# Glycine max LOC100789951 (Glyceraldehyde-3-phosphate dehydrogenase)

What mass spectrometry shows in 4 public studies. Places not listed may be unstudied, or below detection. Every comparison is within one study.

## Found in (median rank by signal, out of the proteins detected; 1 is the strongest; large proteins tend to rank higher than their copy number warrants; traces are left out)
• seed; no. 260 of 3500 (1 study)
• radicle; no. 740 of 3100 (1 study)
• alternative protein food; no. 920 of 4300 (1 study)
• leaf; no. 3700 of 7200 (1 study)